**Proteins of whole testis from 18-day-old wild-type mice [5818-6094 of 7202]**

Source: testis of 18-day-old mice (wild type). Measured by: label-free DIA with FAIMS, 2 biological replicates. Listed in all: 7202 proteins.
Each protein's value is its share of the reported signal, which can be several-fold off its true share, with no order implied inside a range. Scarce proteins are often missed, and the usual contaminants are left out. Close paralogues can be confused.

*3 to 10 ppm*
ATP-dependent translocase ABCB1 (Abcb1a); ATP-binding cassette sub-family D member 1 (Abcd1); Acyl-coenzyme A thioesterase 6 (Acot6); Malonate--CoA ligase ACSF3, mitochondrial (Acsf3); Actin-related protein 5 (Actr5); Double-stranded RNA-specific adenosine deaminase (Adar); Adipocyte enhancer-binding protein 1 (Aebp1); Arf-GAP with GTPase, ANK repeat and PH domain-containing protein 1 (Agap1); 5-aminolevulinate synthase, non-specific, mitochondrial (Alas1); Alpha-ketoglutarate-dependent dioxygenase alkB homolog 3 (Alkbh3); Anaphase-promoting complex subunit 10 (Anapc10); Ankyrin repeat domain-containing protein 39 (Ankrd39); ADP-ribosylation factor-related protein 1 (Arfrp1); ADP-ribosylation factor-like protein 15 (Arl15); Asparagine synthetase domain-containing protein 1 (Asnsd1); Activating transcription factor 7-interacting protein 2 (Atf7ip2); Autophagy-related protein 101 (Atg101); Cysteine protease ATG4A (Atg4a); Attractin (Atrn).
BAG family molecular chaperone regulator 3 (Bag3); BBSome complex member BBS1 (Bbs1); BBSome complex member BBS7 (Bbs7); RecQ-like DNA helicase BLM (Blm); Bromodomain PHD finger transcription factor (Bptf); BUD13 homolog (Bud13); Complement C1s-1 subcomponent (C1s1); Complement component C8 beta chain (C8b); Calretinin (Calb2); Calmodulin-lysine N-methyltransferase (Camkmt); Caspase recruitment domain-containing protein 19 (Card19); Protein CASC3 (Casc3); E3 SUMO-protein ligase CBX4 (Cbx4); Coiled-coil domain-containing protein 43 (Ccdc43); Mitochondrial potassium channel (Ccdc51); Girdin (Ccdc88a); Coiled-coil domain-containing protein 91 (Ccdc91); G2/mitotic-specific cyclin-B1 (Ccnb1); G2/mitotic-specific cyclin-B2 (Ccnb2).
G2/mitotic-specific cyclin-B3 (Ccnb3); Translation initiation factor eIF2 assembly protein (Cdc123); Small ribosomal subunit protein mS37 (Chchd1); Coiled-coil-helix-coiled-coil-helix domain-containing protein 5 (Chchd5); Chromodomain-helicase-DNA-binding protein 8 (Chd8); Rab proteins geranylgeranyltransferase component A 1 (Chm); Carbohydrate sulfotransferase 12 (Chst12); Chloride intracellular channel protein 6 (Clic6); Bis(monoacylglycero)phosphate synthase CLN5 (Cln5); COX assembly mitochondrial protein homolog (Cmc1); Calponin-2 (Cnn2); Metal transporter CNNM3 (Cnnm3); Coenzyme Q-binding protein COQ10 homolog B, mitochondrial (Coq10b); CTD small phosphatase-like protein 2 (Ctdspl2); Pre-mRNA-splicing factor CWC25 homolog (Cwc25); Coxsackievirus and adenovirus receptor homolog (Cxadr); Sterol 26-hydroxylase, mitochondrial (Cyp27a1); Cytochrome P450 CYP4F13 (Cyp4f13); Disheveled-associated activator of morphogenesis 1 (Daam1).
Disabled homolog 2-interacting protein (Dab2ip); DDB1- and CUL4-associated factor 6 (Dcaf6); DCN1-like protein 2 (Dcun1d2); DCN1-like protein 3 (Dcun1d3); Sphingolipid delta(4)-desaturase DES1 (Degs1); Diacylglycerol kinase delta (Dgkd); Probable ATP-dependent RNA helicase DHX34 (Dhx34); Dipeptidyl peptidase 2 (Dpp7); Dual specificity phosphatase 28 (Dusp28); ELL-associated factor 1 (Eaf1); Erythroid differentiation-related factor 1 (Edrf1); EEF1A lysine methyltransferase 2 (Eef1akmt2); Ephrin-B3 (Efnb3); EH domain-binding protein 1 (Ehbp1); Peroxisomal bifunctional enzyme (Ehhadh); RNA polymerase II elongation factor ELL (Ell); Elongator complex protein 5 (Elp5); Endoglin (Eng); Histone acetyltransferase p300 (Ep300).
E1A-binding protein p400 (Ep400); Band 4.1-like protein 1 (Epb41l1); Enhancer of polycomb homolog 2 (Epc2); Ecotropic viral integration site 5 protein (Evi5); Protein FAM210B, mitochondrial (Fam210b); Protein FAM32A (Fam32a); Protein FAM76A (Fam76a); FERM, ARHGEF and pleckstrin domain-containing protein 2 (Farp2); Fas-activated serine/threonine kinase (Fastk); Filamin-binding LIM protein 1 (Fblim1); F-box and WD-40 domain protein 17 (Fbxw17); FERRY endosomal RAB5 effector complex subunit 3 (Ferry3); FK506-binding protein-like (Fkbpl); Fmr1 neighbor protein (Fmr1nb); Fucose-1-phosphate guanylyltransferase (Fpgt); Gamma-aminobutyric acid receptor-associated protein-like 1 (Gabarapl1); Galactose mutarotase (Galm); Galactose-1-phosphate uridylyltransferase (Galt); Guanylate-binding protein 2 (Gbp2).
Guanylate-binding protein 5 (Gbp5); Vitamin K-dependent gamma-carboxylase (Ggcx); Glucose-induced degradation protein 4 homolog (Gid4); DNA replication complex GINS protein PSF1 (Gins1); GMP reductase 2 (Gmpr2); Prosaposin receptor GPR37 (Gpr37); Probable glutathione peroxidase 8 (Gpx8); Growth factor receptor-bound protein 10 (Grb10); G protein-coupled receptor kinase 6 (Grk6); Progranulin (Grn); tRNA-queuosine alpha-mannosyltransferase (Gtdc1); Glycogen [starch] synthase, muscle (Gys1); Histone H2A type 2-C (H2ac20/Hist2h2aa1); 4-hydroxy-2-oxoglutarate aldolase, mitochondrial (Hoga1); Homer protein homolog 1 (Homer1); HORMA domain-containing protein 2 (Hormad2); BLOC-2 complex member HPS5 (Hps5); Inhibitor of Bruton tyrosine kinase (Ibtk); Immunoglobulin heavy constant mu (Ighm).
Immunoglobulin kappa variable 12-44 (Igkv12-44); Interleukin-1 receptor accessory protein (Il1rap); Protein ILRUN (Ilrun); SOSS complex subunit C (Inip); INO80 complex subunit C (Ino80c); Integrin alpha-5 (Itga5); Voltage-gated potassium channel subunit beta-2 (Kcnab2); BTB/POZ domain-containing protein KCTD19 (Kctd19); Lysine-specific demethylase 2B (Kdm2b); Kelch-like ECH-associated protein 1 (Keap1); KH homology domain-containing protein 4 (Khdc4); Kinase suppressor of Ras 1 (Ksr1); Probable D-lactate dehydrogenase, mitochondrial (Ldhd); Low-density lipoprotein receptor (Ldlr); Galectin-3-binding protein (Lgals3bp); Lipoyl synthase, mitochondrial (Lias); Leishmanolysin-like peptidase (Lmln); Macoilin (Maco1); Repressor of RNA polymerase III transcription MAF1 homolog (Maf1).
Melanoma-associated antigen E1 (Magee1); Mitogen-activated protein kinase kinase kinase 2 (Map3k2); Mitogen-activated protein kinase kinase kinase 5 (Map3k5); Multiple coagulation factor deficiency protein 2 homolog (Mcfd2); MTOR-associated protein MEAK7 (Meak7); Microfibril-associated glycoprotein 3 (Mfap3); Major facilitator superfamily domain-containing protein 3 (Mfsd3); Alpha-1,3-mannosyl-glycoprotein 4-beta-N-acetylglucosaminyltransferase C (Mgat4c); [F-actin]-monooxygenase MICAL1 (Mical1); Mitoguardin 2 (Miga2); rRNA methyltransferase 3, mitochondrial (Mrm3); Large ribosomal subunit protein bL33m (Mrpl33); Small ribosomal subunit protein uS11m (Mrps11); Small ribosomal subunit protein uS17m (Mrps17); Small ribosomal subunit protein bS18m (Mrps18c); Magnesium transporter MRS2 homolog, mitochondrial (Mrs2); DNA mismatch repair protein Msh3 (Msh3); Methionine-R-sulfoxide reductase B2, mitochondrial (Msrb2); Metal-response element-binding transcription factor 2 (Mtf2).
Mitochondrial ubiquitin ligase activator of NFKB 1 (Mul1); NEDD4-binding protein 2-like 2 (N4bp2l2); N-acylethanolamine-hydrolyzing acid amidase (Naaa); Nuclear receptor coactivator 1 (Ncoa1); Na(+)/H(+) exchange regulatory cofactor NHE-RF2 (Nherf2); Atrial natriuretic peptide receptor 3 (Npr3); Steroidogenic factor 1 (Nr5a1); Neuropilin-1 (Nrp1); Non-structural maintenance of chromosomes element 1 homolog (Nsmce1); tRNA (cytosine(72)-C(5))-methyltransferase NSUN6 (Nsun6); Oxidized purine nucleoside triphosphate hydrolase (Nudt1); Centriole and centriolar satellite protein OFD1 (Ofd1); Pantothenate kinase 3 (Pank3); Papilin (Papln); Poly(A) polymerase gamma (Papolg); [Pyruvate dehydrogenase [acetyl-transferring]]-phosphatase 2, mitochondrial (Pdp2); p53 and DNA damage-regulated protein 1 (Pdrg1); Platelet factor 4 (Pf4); PHD finger protein 3 (Phf3).
Phosphorylase b kinase gamma catalytic chain, liver/testis isoform (Phkg2); Phosphoethanolamine/phosphocholine phosphatase (Phospho1); 5-phosphohydroxy-L-lysine phospho-lyase (Phykpl); E3 SUMO-protein ligase PIAS2 (Pias2); PRKCA-binding protein (Pick1); Phosphatidylinositol 3-kinase regulatory subunit alpha (Pik3r1); Phosphatidylinositol 4-phosphate 5-kinase type-1 alpha (Pip5k1a); Peroxisomal sarcosine oxidase (Pipox); Cytoplasmic phosphatidylinositol transfer protein 1 (Pitpnc1); 1-phosphatidylinositol 4,5-bisphosphate phosphodiesterase beta-1 (Plcb1); 1-phosphatidylinositol 4,5-bisphosphate phosphodiesterase epsilon-1 (Plce1); Pleckstrin homology domain-containing family F member 2 (Plekhf2); Pleckstrin homology domain containing, family G (with RhoGef domain) member 1 (Plekhg1); Serine/threonine-protein kinase PLK1 (Plk1); Plexin-C1 (Plxnc1); Paraneoplastic antigen-like protein 5 (Pnma5); DNA-directed RNA polymerase I subunit RPA49 (Polr1e); DNA-directed RNA polymerase I subunit RPA43 (Polr1f); Serum paraoxonase/lactonase 3 (Pon3).
Apoptosis-stimulating of p53 protein 1 (Ppp1r13b); 5'-AMP-activated protein kinase subunit beta-1 (Prkab1); cGMP-dependent protein kinase 1 (Prkg1); Mitochondrial ribonuclease P catalytic subunit (Prorp); PWWP domain-containing protein 2A (Pwwp2a); Uncharacterized protein C1orf50 homolog (Q5EBG8); Cell cycle checkpoint protein RAD17 (Rad17); Double-strand-break repair protein rad21-like protein 1 (Rad21l1); Ras association (RalGDS/AF-6) and pleckstrin homology domains 1 (Raph1); CapZ-interacting protein (Rcsd1); ATP-dependent DNA helicase Q5 (Recql5); GTP-binding protein REM 1 (Rem1); Arginine-glutamic acid dipeptide repeats protein (Rere); RAB6A-GEF complex partner protein 2 (Rgp1); Regulator of G-protein signaling 3 (Rgs3); Chaperone Ric-8B (Ric8b); Regulator of MON1-CCZ1 complex (Rmc1); RPA-interacting protein (Rpain); Ribosomal protein S6 kinase alpha-6 (Rps6ka6).
Ribosomal RNA-processing protein 8 (Rrp8); Store-operated calcium entry-associated regulatory factor (Saraf); SEC14-like protein 2 (Sec14l2); Plasma serine protease inhibitor (Serpina5); N-lysine methyltransferase SETD6 (Setd6); Sideroflexin-2 (Sfxn2); SH3 domain-containing protein 19 (Sh3d19); Protein shortage in chiasmata 1 ortholog (Shoc1); Protein SIX6OS1 (Six6os1); Solute carrier family 12 member 4 (Slc12a4); Solute carrier family 38 member 10 (Slc38a10); Cationic amino acid transporter 4 (Slc7a4); Mothers against decapentaplegic homolog 5 (Smad5); N-lysine methyltransferase SMYD2 (Smyd2); Sorting nexin-15 (Snx15); Sorting nexin-25 (Snx25); Kinetochore protein Spc24 (Spc24); Cytospin-B (Specc1); Serum response factor-binding protein 1 (Srfbp1).
Calcium-responsive transactivator (Ss18l1); START domain-containing protein 10 (Stard10); StAR-related lipid transfer protein 3 (Stard3); Histone-lysine N-methyltransferase SUV39H2 (Suv39h2); Transcriptional protein SWT1 (Swt1); Protein TANC1 (Tanc1); TBC1 domain family member 20 (Tbc1d20); Telomeric repeat-binding factor 2-interacting protein 1 (Terf2ip); Acyl-coenzyme A thioesterase THEM4 (Them4); Threonine synthase-like 1 (Thnsl1); Mitochondrial import inner membrane translocase subunit Tim10 B (Timm10b); Serine/threonine-protein kinase tousled-like 2 (Tlk2); Transmembrane protein 106B (Tmem106b); Protein O-mannosyl-transferase TMEM260 (Tmem260); Transmembrane protein 41A (Tmem41a); Tropomodulin-2 (Tmod2); Transmembrane protein with metallophosphoesterase domain (Tmppe); Trinucleotide repeat-containing gene 6A protein (Tnrc6a); DNA topoisomerase 3-alpha (Top3a).
TOX high mobility group box family member 4 (Tox4); TNF receptor-associated factor 2 (Traf2); TRAF3-interacting protein 1 (Traf3ip1); Trafficking protein particle complex subunit 2 (Trappc2); Tripartite motif-containing 12C (Trim12c); Tumor protein p53-inducible protein 11 (Trp53i11); tRNA-splicing endonuclease subunit Sen34 (Tsen34); Tetratricopeptide repeat protein 7A (Ttc7a); TELO2-interacting protein 2 (Tti2); Gamma-tubulin complex component 6 (Tubgcp6); Tubby-related protein 2 (Tulp2); Tubby-related protein 3 (Tulp3); tRNA wybutosine-synthesizing protein 5 (Tyw5); Ubiquitin-conjugating enzyme E2 C (Ube2c); Ubiquitin-conjugating enzyme E2 T (Ube2t); Ubiquitin domain-containing protein 2 (Ubtd2); Uracil-DNA glycosylase (Ung); Unconventional prefoldin RPB5 interactor (Uri1); Vasorin (Vasn).
Intermembrane lipid transfer protein VPS13B (Vps13b); Serine/threonine-protein kinase VRK2 (Vrk2); GATOR2 complex protein WDR24 (Wdr24); WD repeat-containing protein 76 (Wdr76); WD and tetratricopeptide repeats protein 1 (Wdtc1); YTH domain-containing family protein 3 (Ythdf3); Palmitoyltransferase ZDHHC21 (Zdhhc21); Zinc finger X-chromosomal protein (Zfx); Zinc fingers and homeoboxes protein 2 (Zhx2); Zinc finger MYND domain-containing protein 11 (Zmynd11); Zinc finger protein 687 (Znf687).